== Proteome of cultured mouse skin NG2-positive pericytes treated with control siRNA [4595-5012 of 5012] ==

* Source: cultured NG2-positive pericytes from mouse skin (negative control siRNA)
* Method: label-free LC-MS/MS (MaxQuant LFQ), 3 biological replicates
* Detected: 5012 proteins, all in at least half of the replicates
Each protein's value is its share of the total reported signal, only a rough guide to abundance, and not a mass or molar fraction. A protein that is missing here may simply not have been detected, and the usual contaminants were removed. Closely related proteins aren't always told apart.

gene name	description	share (ppm)
Herc2	E3 ubiquitin-protein ligase HERC2	2.9
Snx8	Sorting nexin-8	2.9
Mark2	Serine/threonine-protein kinase MARK2	2.9
Tab2	TGF-beta-activated kinase 1 and MAP3K7-binding protein 2	2.8
Clcn4	H(+)/Cl(-) exchange transporter 4	2.8
Shroom2	Protein Shroom2	2.8
Phf2	Lysine-specific demethylase PHF2	2.8
Fam3a	Protein FAM3A	2.8
Col28a1	Collagen alpha-1(XXVIII) chain	2.8
Med28	Mediator of RNA polymerase II transcription subunit 28	2.8
Dcaf1	DDB1- and CUL4-associated factor 1	2.8
Wdr41	WD repeat-containing protein 41	2.8
Alkbh3	Alpha-ketoglutarate-dependent dioxygenase alkB homolog 3	2.8
Lactb	Serine beta-lactamase-like protein LACTB, mitochondrial	2.8
Atpaf2	ATP synthase mitochondrial F1 complex assembly factor 2	2.8
Afg2b	ATPase family gene 2 protein homolog B	2.8
Dnajc24	DnaJ homolog subfamily C member 24	2.8
Wipf1	WAS/WASL-interacting protein family member 1	2.8
Haus5	HAUS augmin-like complex subunit 5	2.8
Ndufaf4	NADH dehydrogenase [ubiquinone] 1 alpha subcomplex assembly factor 4	2.8
Tstd3	Thiosulfate sulfurtransferase/rhodanese-like domain-containing protein 3	2.8
Pi15	Peptidase inhibitor 15	2.7
Pars2	Probable proline--tRNA ligase, mitochondrial	2.7
Melk	Maternal embryonic leucine zipper kinase	2.7
Cyb5r4	Cytochrome b5 reductase 4	2.7
Dgat1	Diacylglycerol O-acyltransferase 1	2.7
Cdc42bpg	Serine/threonine-protein kinase MRCK gamma	2.7
Rc3h1	Roquin-1	2.7
Ahcyl2	Putative adenosylhomocysteinase 3	2.7
Leo1	RNA polymerase-associated protein LEO1	2.7
St3gal2	CMP-N-acetylneuraminate-beta-galactosamide-alpha-2,3-sialyltransferase 2	2.7
Lama5	Laminin subunit alpha-5	2.7
Ferry3	FERRY endosomal RAB5 effector complex subunit 3	2.7
Fuom	Fucose mutarotase	2.7
Mapkapk3	MAP kinase-activated protein kinase 3	2.7
Hmmr	Hyaluronan mediated motility receptor	2.7
Haus1	HAUS augmin-like complex subunit 1	2.7
Hacl1	2-hydroxyacyl-CoA lyase 1	2.7
Pomgnt1	Protein O-linked-mannose beta-1,2-N-acetylglucosaminyltransferase 1	2.7
Bmal1	Basic helix-loop-helix ARNT-like protein 1	2.7
Rassf1	Ras association domain-containing protein 1	2.7
Mrps2	Small ribosomal subunit protein uS2m	2.7
Ccdc86	Coiled-coil domain-containing protein 86	2.7
Snx24	Sorting nexin-24	2.7
Crat	Carnitine O-acetyltransferase	2.7
Clec9a	C-type lectin domain family 9 member A	2.7
Fbln5	Fibulin-5	2.7
Med11	Mediator of RNA polymerase II transcription subunit 11	2.7
Cln5	Bis(monoacylglycero)phosphate synthase CLN5	2.6
Kdm3b	Lysine-specific demethylase 3B	2.6
Abhd10	Palmitoyl-protein thioesterase ABHD10, mitochondrial	2.6
Wdr45	WD repeat domain phosphoinositide-interacting protein 4	2.6
Rab13	Ras-related protein Rab-13	2.6
Abcc3	ATP-binding cassette sub-family C member 3	2.6
Ap3m2	AP-3 complex subunit mu-2	2.6
Gng10	Guanine nucleotide-binding protein G(I)/G(S)/G(O) subunit gamma-10	2.6
Chlsn	Cholesin	2.6
Lrrc41	Leucine-rich repeat-containing protein 41	2.6
Ndufaf7	Protein arginine methyltransferase NDUFAF7, mitochondrial	2.6
Ufsp1	Ufm1-specific protease 1	2.6
Gca	Grancalcin	2.6
Rprd2	Regulation of nuclear pre-mRNA domain-containing protein 2	2.6
Fahd2a	Oxaloacetate tautomerase Fahd2a, mitochondrial	2.6
Srpk2	SRSF protein kinase 2	2.6
Pigx	GPI alpha-1,4-mannosyltransferase I, stabilizing subunit	2.6
Pop7	Ribonuclease P protein subunit p20	2.6
Casp1	Caspase-1	2.5
Mapre3	Microtubule-associated protein RP/EB family member 3	2.5
Pex6	Peroxisomal ATPase PEX6	2.5
Heg1	Protein HEG homolog 1	2.5
Klhl26	Kelch-like protein 26	2.5
Nadk2	NAD kinase 2, mitochondrial	2.5
Rchy1	RING finger and CHY zinc finger domain-containing protein 1	2.5
Pbrm1	Protein polybromo-1	2.5
Jam2	Junctional adhesion molecule B	2.5
Golt1b	Vesicle transport protein GOT1B	2.5
Rbsn	Rabenosyn-5	2.5
Cyp2d11/Cyp2d10	Cytochrome P450 2D11	2.5
Atg101	Autophagy-related protein 101	2.5
Wdsub1	WD repeat, SAM and U-box domain-containing protein 1	2.5
Cdk18	Cyclin-dependent kinase 18	2.5
Bcam	Basal cell adhesion molecule	2.5
Tefm	Transcription elongation factor, mitochondrial	2.5
Nat9	Alpha/beta-tubulin-N-acetyltransferase 9	2.5
Cd82	CD82 antigen	2.5
Adamts5	A disintegrin and metalloproteinase with thrombospondin motifs 5	2.5
Tacc3	Transforming acidic coiled-coil-containing protein 3	2.5
Rnf13	E3 ubiquitin-protein ligase RNF13	2.5
Reck	Reversion-inducing cysteine-rich protein with Kazal motifs	2.4
Vti1a	Vesicle transport through interaction with t-SNAREs homolog 1A	2.4
Mmab	Corrinoid adenosyltransferase MMAB	2.4
Adss1	Adenylosuccinate synthetase isozyme 1	2.4
Rictor	Rapamycin-insensitive companion of mTOR	2.4
Ecsit	Evolutionarily conserved signaling intermediate in Toll pathway, mitochondrial	2.4
Arrb1	Beta-arrestin-1	2.4
Cetn2	Centrin-2	2.4
R3hcc1	R3H and coiled-coil domain-containing protein 1	2.4
Maco1	Macoilin	2.4
Trappc9	Trafficking protein particle complex subunit 9	2.4
Trim2	Tripartite motif-containing protein 2	2.4
Ggta1	N-acetyllactosaminide alpha-1,3-galactosyltransferase	2.4
Stx17	Syntaxin-17	2.4
Ptgfrn	Prostaglandin F2 receptor negative regulator	2.4
Ndufaf5	Arginine-hydroxylase NDUFAF5, mitochondrial	2.4
Cutc	Copper homeostasis protein cutC homolog	2.4
Zc3hc1	Zinc finger C3HC-type protein 1	2.4
Irf2bp1	Interferon regulatory factor 2-binding protein 1	2.4
Epg5	Ectopic P granules protein 5 homolog	2.4
Trmt1l	tRNA (guanine(27)-N(2))-dimethyltransferase	2.3
Pbk	Lymphokine-activated killer T-cell-originated protein kinase	2.3
Lrrk1	Leucine-rich repeat serine/threonine-protein kinase 1	2.3
Ankmy2	Ankyrin repeat and MYND domain-containing protein 2	2.3
Mrpl57	Large ribosomal subunit protein mL63	2.3
Abcb7	Iron-sulfur clusters transporter ABCB7, mitochondrial	2.3
Rdh13	Retinol dehydrogenase 13	2.3
Mcl1	Induced myeloid leukemia cell differentiation protein Mcl-1 homolog	2.3
Mospd1	Motile sperm domain-containing protein 1	2.3
Ctu1	Cytoplasmic tRNA 2-thiolation protein 1	2.3
Znhit2	Zinc finger HIT domain-containing protein 2	2.3
Ears2	Nondiscriminating glutamyl-tRNA synthetase EARS2, mitochondrial	2.3
Tango6	Transport and Golgi organization protein 6 homolog	2.3
Lsm14b	Protein LSM14 homolog B	2.3
Sulf1	Extracellular sulfatase Sulf-1	2.3
Prxl2a	Peroxiredoxin-like 2A	2.3
Dlg4	Disks large homolog 4	2.3
Castor1	Cytosolic arginine sensor for mTORC1 subunit 1	2.3
Tnrc6b	Trinucleotide repeat-containing gene 6B protein	2.3
Bag4	BAG family molecular chaperone regulator 4	2.3
Wrnip1	ATPase WRNIP1	2.3
Borcs7	BLOC-1-related complex subunit 7	2.3
Kif11	Kinesin-like protein KIF11	2.3
Keap1	Kelch-like ECH-associated protein 1	2.3
Dhdh	Trans-1,2-dihydrobenzene-1,2-diol dehydrogenase	2.3
Pmvk	Phosphomevalonate kinase	2.3
Tmem131	Transmembrane protein 131	2.2
Brd2	Bromodomain-containing protein 2	2.2
Tgoln1/Tgoln2	Trans-Golgi network integral membrane protein 1	2.2
Pde1b	Dual specificity calcium/calmodulin-dependent 3',5'-cyclic nucleotide phosphodiesterase 1B	2.2
Yipf6	Protein YIPF6	2.2
Irf2bp2	Interferon regulatory factor 2-binding protein 2	2.2
Abcb10	ATP-binding cassette sub-family B member 10, mitochondrial	2.2
Ints11	Integrator complex subunit 11	2.2
Rsl24d1	Probable ribosome biogenesis protein RLP24	2.2
Trim33	E3 ubiquitin-protein ligase TRIM33	2.2
Wars2	Tryptophan--tRNA ligase, mitochondrial	2.2
Riok2	Serine/threonine-protein kinase RIO2	2.2
Ttc28	Tetratricopeptide repeat protein 28	2.2
Polr1f	DNA-directed RNA polymerase I subunit RPA43	2.2
Ric1	Guanine nucleotide exchange factor subunit RIC1	2.2
Ttc17	Tetratricopeptide repeat protein 17	2.1
Smim11	Small integral membrane protein 11	2.1
Phc2	Polyhomeotic-like protein 2	2.1
Gnpat	Dihydroxyacetone phosphate acyltransferase	2.1
Adamts2	A disintegrin and metalloproteinase with thrombospondin motifs 2	2.1
Guf1	Translation factor Guf1, mitochondrial	2.1
Ap4m1	AP-4 complex subunit mu-1	2.1
Rnf170	E3 ubiquitin-protein ligase RNF170	2.1
Pcm1	Pericentriolar material 1 protein	2.1
Imp4	U3 small nucleolar ribonucleoprotein protein IMP4	2.1
Mipep	Mitochondrial intermediate peptidase	2.1
Lars2	Probable leucine--tRNA ligase, mitochondrial	2.1
Dgka	Diacylglycerol kinase alpha	2.1
Akap8l	A-kinase anchor protein 8-like	2.1
Micos10	MICOS complex subunit Mic10	2.1
Ercc2	General transcription and DNA repair factor IIH helicase subunit XPD	2.1
Daglb	Diacylglycerol lipase-beta	2.1
Ccdc51	Mitochondrial potassium channel	2.1
Med4	Mediator of RNA polymerase II transcription subunit 4	2.1
Arsk	Arylsulfatase K	2.1
Brat1	Integrator complex assembly factor BRAT1	2.1
Rbbp6	E3 ubiquitin-protein ligase RBBP6	2.1
Pfkfb2	6-phosphofructo-2-kinase/fructose-2,6-bisphosphatase 2	2.1
S100a1	Protein S100-A1	2.1
Zfyve16	Zinc finger FYVE domain-containing protein 16	2.1
Exosc6	Exosome complex component MTR3	2.1
Chd2	Chromodomain-helicase-DNA-binding protein 2	2.1
H2ac12/H2aj/H2ac15/…	Histone H2A type 1-H	2
Dera	Deoxyribose-phosphate aldolase	2
Btd	Biotinidase	2
Ptx3	Pentraxin-related protein PTX3	2
Alg14	UDP-N-acetylglucosamine transferase subunit ALG14	2
Ell	RNA polymerase II elongation factor ELL	2
Hdhd3	Haloacid dehalogenase-like hydrolase domain-containing protein 3	2
Cmss1	Protein CMSS1	2
Ddx10	Probable ATP-dependent RNA helicase DDX10	2
Mthfr	Methylenetetrahydrofolate reductase (NADPH)	2
Dhrs9	Dehydrogenase/reductase SDR family member 9	2
Slc30a5	Proton-coupled zinc antiporter SLC30A5	2
Plk1	Serine/threonine-protein kinase PLK1	2
Aktip	AKT-interacting protein	1.9
Mocos	Molybdenum cofactor sulfurase	1.9
Dock8	Dedicator of cytokinesis protein 8	1.9
Selenon	Selenoprotein N	1.9
Map3k2	Mitogen-activated protein kinase kinase kinase 2	1.9
Nop9	Nucleolar protein 9	1.9
Mgat4b	Alpha-1,3-mannosyl-glycoprotein 4-beta-N-acetylglucosaminyltransferase B	1.9
Tarbp2	RISC-loading complex subunit TARBP2	1.9
Fdx2	Ferredoxin-2, mitochondrial	1.9
Rsad2	S-adenosylmethionine-dependent nucleotide dehydratase RSAD2	1.9
Haus3	HAUS augmin-like complex subunit 3	1.9
Ptpn2	Tyrosine-protein phosphatase non-receptor type 2	1.9
Snx16	Sorting nexin-16	1.9
Rcl1	RNA 3'-terminal phosphate cyclase-like protein	1.9
Esf1	ESF1 homolog	1.9
Rnf149	E3 ubiquitin-protein ligase RNF149	1.9
Flrt2	Leucine-rich repeat transmembrane protein FLRT2	1.9
Extl3	Exostosin-like 3	1.9
Habp4	Intracellular hyaluronan-binding protein 4	1.8
Ago1/Ago4	Protein argonaute-1	1.8
Rmnd5b	E3 ubiquitin-protein transferase RMND5B	1.8
Dram2	DNA damage-regulated autophagy modulator protein 2	1.8
Ints10	Integrator complex subunit 10	1.8
Tbck	TBC domain-containing protein kinase-like protein	1.8
COA4	Cytochrome c oxidase assembly factor 4 homolog, mitochondrial	1.8
Gtf3c4	General transcription factor 3C polypeptide 4	1.8
Ttc33	Tetratricopeptide repeat protein 33	1.8
Pan2	PAN2-PAN3 deadenylation complex catalytic subunit Pan2	1.8
Rfc1	Replication factor C subunit 1	1.8
Cyp1b1	Cytochrome P450 1B1	1.8
Nfatc4	Nuclear factor of activated T-cells, cytoplasmic 4	1.8
Srr	Serine racemase	1.8
Mocs1	Molybdenum cofactor biosynthesis protein 1	1.8
Pdzrn3	E3 ubiquitin-protein ligase PDZRN3	1.8
Strada	STE20-related kinase adapter protein alpha	1.8
Noct	Nocturnin	1.8
Tpgs1	Tubulin polyglutamylase complex subunit 1	1.8
Lyst	Lysosomal-trafficking regulator	1.8
Dgkq	Diacylglycerol kinase theta	1.8
Paf1	RNA polymerase II-associated factor 1 homolog	1.7
Nacad	NAC-alpha domain-containing protein 1	1.7
Bok	Bcl-2-related ovarian killer protein	1.7
Ubash3b	Ubiquitin-associated and SH3 domain-containing protein B	1.7
Dop1b	Protein DOP1B	1.7
Dnajb9	DnaJ homolog subfamily B member 9	1.7
Cln8	Protein CLN8	1.7
Nubpl	Iron-sulfur cluster transfer protein NUBPL	1.7
Sos2	Son of sevenless homolog 2	1.7
Alg9	Alpha-1,2-mannosyltransferase ALG9	1.7
Hdac3	Histone deacetylase 3	1.7
Pithd1	PITH domain-containing protein 1	1.7
Cyp2j6	Cytochrome P450 2J6	1.7
Ttc7b	Tetratricopeptide repeat protein 7B	1.7
Tmem209	Transmembrane protein 209	1.7
Smad3	Mothers against decapentaplegic homolog 3	1.7
Slc4a2	Anion exchange protein 2	1.7
Myorg	Myogenesis-regulating glycosidase	1.7
Atl1	Atlastin-1	1.7
Hdac10	Polyamine deacetylase HDAC10	1.7
Ubtd1	Ubiquitin domain-containing protein 1	1.7
Dnajb6/Dnajb7	DnaJ homolog subfamily B member 6	1.7
Nsmaf	Protein FAN	1.7
Acvr1	Activin receptor type-1	1.7
Gpsm1	G-protein-signaling modulator 1	1.7
Acvrl1	Activin receptor type-1-like	1.7
Rgl2	Ral guanine nucleotide dissociation stimulator-like 2	1.7
Utp25	U3 small nucleolar RNA-associated protein 25 homolog	1.7
Bfar	Bifunctional apoptosis regulator	1.6
Rps6kb2	Ribosomal protein S6 kinase beta-2	1.6
Alg3	Dol-P-Man:Man(5)GlcNAc(2)-PP-Dol alpha-1,3-mannosyltransferase	1.6
Wwox	WW domain-containing oxidoreductase	1.6
Aif1l	Allograft inflammatory factor 1-like	1.6
Sike1	Suppressor of IKBKE 1	1.6
Aurkb	Aurora kinase B	1.6
Klc4	Kinesin light chain 4	1.6
Baz1a	Bromodomain adjacent to zinc finger domain protein 1A	1.6
Ubr7	Putative E3 ubiquitin-protein ligase UBR7	1.6
Nde1	Nuclear distribution protein nudE homolog 1	1.6
Zbed3	Zinc finger BED domain-containing protein 3	1.6
Lig1	DNA ligase 1	1.6
Nosip	Nitric oxide synthase-interacting protein	1.6
Cand2	Cullin-associated NEDD8-dissociated protein 2	1.6
Rnasel	2-5A-dependent ribonuclease	1.6
Ggnbp2	Gametogenetin-binding protein 2	1.6
Ndst1/Ndst3	Bifunctional heparan sulfate N-deacetylase/N-sulfotransferase 1	1.5
Optn	Optineurin	1.5
Nbn	Nibrin	1.5
Ncapg2	Condensin-2 complex subunit G2	1.5
Fcf1	rRNA-processing protein FCF1 homolog	1.5
Aldh3b1	Aldehyde dehydrogenase family 3 member B1	1.5
Etv6	Transcription factor ETV6	1.5
Sdad1	Protein SDA1 homolog	1.5
Rbbp5	Retinoblastoma-binding protein 5	1.5
Vps8	Vacuolar protein sorting-associated protein 8 homolog	1.5
Limk2	LIM domain kinase 2	1.5
Pik3cb	Phosphatidylinositol 4,5-bisphosphate 3-kinase catalytic subunit beta isoform	1.5
Cd302	CD302 antigen	1.5
Mrps15	Small ribosomal subunit protein uS15m	1.5
Ptbp2	Polypyrimidine tract-binding protein 2	1.5
Cfap418	Cilia- and flagella-associated protein 418	1.5
Nudt12	NAD-capped RNA hydrolase NUDT12	1.5
Klhdc2	Kelch domain-containing protein 2	1.5
Mast4	Microtubule-associated serine/threonine-protein kinase 4	1.5
Rtn4ip1	NAD(P)H oxidoreductase RTN4IP1, mitochondrial	1.5
Psme3ip1	PSME3-interacting protein	1.5
Haus8	HAUS augmin-like complex subunit 8	1.4
Eya3	Protein phosphatase EYA3	1.4
Rbm47	RNA-binding protein 47	1.4
Plekha3	Pleckstrin homology domain-containing family A member 3	1.4
Adgrd1	Adhesion G-protein coupled receptor D1	1.4
Npr2	Atrial natriuretic peptide receptor 2	1.4
Ocrl	Inositol polyphosphate 5-phosphatase OCRL	1.4
Gsta3	Glutathione S-transferase A3	1.4
Bcr	Breakpoint cluster region protein	1.4
Trpv2	Transient receptor potential cation channel subfamily V member 2	1.4
Abcc4	ATP-binding cassette sub-family C member 4	1.4
Desi1	Desumoylating isopeptidase 1	1.4
Eif1ad	Probable RNA-binding protein EIF1AD	1.3
Gde1	Glycerophosphodiester phosphodiesterase 1	1.3
Mapk12	Mitogen-activated protein kinase 12	1.3
Sec22a	Vesicle-trafficking protein SEC22a	1.3
Cemip2	Cell surface hyaluronidase	1.3
Fnbp4	Formin-binding protein 4	1.3
Hdac8	Histone deacetylase 8	1.3
Wbp4	WW domain-binding protein 4	1.3
Thg1l	Probable tRNA(His) guanylyltransferase	1.3
Abcb6	ATP-binding cassette sub-family B member 6	1.3
Nudt17	m7GpppN-mRNA hydrolase NUDT17	1.3
Galnt7	N-acetylgalactosaminyltransferase 7	1.3
Ganc	Neutral alpha-glucosidase C	1.3
Inpp5f	Phosphatidylinositide phosphatase SAC2	1.3
Nagpa	N-acetylglucosamine-1-phosphodiester alpha-N-acetylglucosaminidase	1.3
Sephs2	Selenide, water dikinase 2	1.3
Tnip1	TNFAIP3-interacting protein 1	1.3
Wdr70	WD repeat-containing protein 70	1.3
Trit1	tRNA dimethylallyltransferase	1.3
Itga9	Integrin alpha-9	1.3
Slc33a1	Acetyl-coenzyme A transporter 1	1.2
Fosl1	Fos-related antigen 1	1.2
Slc12a6	Solute carrier family 12 member 6	1.2
Mthfd2l	Bifunctional methylenetetrahydrofolate dehydrogenase/cyclohydrolase 2, mitochondrial	1.2
Mtrr	Methionine synthase reductase	1.2
Fam234a	Protein FAM234A	1.2
Traf7	E3 ubiquitin-protein ligase TRAF7	1.2
Nop53	Ribosome biogenesis protein NOP53	1.2
Dnaaf9	Dynein axonemal assembly factor 9	1.2
Ercc3	General transcription and DNA repair factor IIH helicase/translocase subunit XPB	1.2
Uhrf1	E3 ubiquitin-protein ligase UHRF1	1.2
Cinp	Cyclin-dependent kinase 2-interacting protein	1.2
Inpp5b	Type II inositol 1,4,5-trisphosphate 5-phosphatase	1.1
Vps13a	Intermembrane lipid transfer protein VPS13A	1.1
Pdpn	Podoplanin	1.1
Brd3	Bromodomain-containing protein 3	1.1
Tom1l1	TOM1-like protein 1	1.1
Mul1	Mitochondrial ubiquitin ligase activator of NFKB 1	1.1
Arhgap24	Rho GTPase-activating protein 24	1.1
Med14	Mediator of RNA polymerase II transcription subunit 14	1.1
Adcy7	Adenylate cyclase type 7	1.1
Mief1	Mitochondrial dynamics protein MID51	1.1
Fmo1	Flavin-containing monooxygenase 1	1.1
Fem1b	Protein fem-1 homolog B	1.1
Gna14	Guanine nucleotide-binding protein subunit alpha-14	1.1
Mthfsd	Methenyltetrahydrofolate synthase domain-containing protein	1.1
Tm7sf3	Transmembrane 7 superfamily member 3	1
Hsdl1	Inactive hydroxysteroid dehydrogenase-like protein 1	1
Adcy3	Adenylate cyclase type 3	1
Pom121	Nuclear envelope pore membrane protein POM 121	1
Mttp	Microsomal triglyceride transfer protein large subunit	1
Rpp38	Ribonuclease P protein subunit p38	1
Mark1	Serine/threonine-protein kinase MARK1	1
Slc30a1	Proton-coupled zinc antiporter SLC30A1	1
Usp30	Ubiquitin carboxyl-terminal hydrolase 30	0.99
Xrcc1	DNA repair protein XRCC1	0.99
Spire1	Protein spire homolog 1	0.98
Polr2m	DNA-directed RNA polymerase II subunit GRINL1A	0.97
Trabd	TraB domain-containing protein	0.96
Dhrs13	Dehydrogenase/reductase SDR family member 13	0.96
Ahdc1	Transcription factor Gibbin	0.96
Rxrb/Rxra/Rxrg	Retinoic acid receptor RXR-beta	0.95
Sav1	Protein salvador homolog 1	0.95
Vps37b	Vacuolar protein sorting-associated protein 37B	0.95
Alkbh7	Alpha-ketoglutarate-dependent dioxygenase alkB homolog 7, mitochondrial	0.93
C1galt1	Glycoprotein-N-acetylgalactosamine 3-beta-galactosyltransferase 1	0.92
Sin3a	Paired amphipathic helix protein Sin3a	0.92
Galnt4	Polypeptide N-acetylgalactosaminyltransferase 4	0.91
Katnbl1	KATNB1-like protein 1	0.9
Gtpbp10	GTP-binding protein 10	0.89
Med23	Mediator of RNA polymerase II transcription subunit 23	0.84
Smarcd3	SWI/SNF-related matrix-associated actin-dependent regulator of chromatin subfamily D member 3	0.83
Mdc1	Mediator of DNA damage checkpoint protein 1	0.83
Lrch2	Leucine-rich repeat and calponin homology domain-containing protein 2	0.82
Vps54	Vacuolar protein sorting-associated protein 54	0.79
Gstt1	Glutathione S-transferase theta-1	0.79
Ydjc	Carbohydrate deacetylase	0.78
Dhx8	ATP-dependent RNA helicase DHX8	0.77
Mtrf1l	Peptide chain release factor 1-like, mitochondrial	0.76
Usp33	Ubiquitin carboxyl-terminal hydrolase 33	0.76
Snip1	Smad nuclear-interacting protein 1	0.75
Slc23a2	Solute carrier family 23 member 2	0.74
Tmem62	Transmembrane protein 62	0.74
Pbx1	Pre-B-cell leukemia transcription factor 1	0.74
Echdc3	Enoyl-CoA hydratase domain-containing protein 3, mitochondrial	0.73
Amd1/Amd2	S-adenosylmethionine decarboxylase proenzyme 1	0.73
Irf5	Interferon regulatory factor 5	0.72
Dsp	Desmoplakin	0.7
Foxo3	Forkhead box protein O3	0.68
Ankrd27	Ankyrin repeat domain-containing protein 27	0.68
Chsy1	Chondroitin sulfate synthase 1	0.66
Septin6	Septin-6	0.66
Emilin1	EMILIN-1	0.65
Aen	Apoptosis-enhancing nuclease	0.65
Nolc1	Nucleolar and coiled-body phosphoprotein 1	0.63
Smg7	Nonsense-mediated mRNA decay factor SMG7	0.62
Dennd2b	DENN domain-containing protein 2B	0.62
Ptcd1	Pentatricopeptide repeat-containing protein 1, mitochondrial	0.62
Pde4a/Pde4d	3',5'-cyclic-AMP phosphodiesterase 4A	0.56
Tpx2	Targeting protein for Xklp2	0.54
Gtf3c2	General transcription factor 3C polypeptide 2	0.51
Mbd1	Methyl-CpG-binding domain protein 1	0.48
Plau	Urokinase-type plasminogen activator	0.45
Pola2	DNA polymerase alpha subunit B	0.44
Dis3l	DIS3-like exonuclease 1	0.43
Zeb1/Zeb2	Zinc finger E-box-binding homeobox 1	0.39
Sik2	Serine/threonine-protein kinase SIK2	0.3
Dgcr8	Microprocessor complex subunit DGCR8	0.3
Dusp4	Dual specificity protein phosphatase 4	0.3
Frk	Tyrosine-protein kinase FRK	0.18
Efnb2	Ephrin-B2	0.15
C2cd2l	Phospholipid transfer protein C2CD2L	0.068